SCARB2 – Uncharacterized protein, Cavia porcellus

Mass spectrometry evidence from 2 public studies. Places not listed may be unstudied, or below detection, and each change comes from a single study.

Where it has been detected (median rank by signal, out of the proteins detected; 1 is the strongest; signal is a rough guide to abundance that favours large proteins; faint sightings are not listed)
* cochlea; rank 480 of 1300 (1 study)
* sclera; rank 1100 of 6100 (1 study)
* choroid; rank 1600 of 6700 (1 study)
* retina; rank 2600 of 6600 (1 study)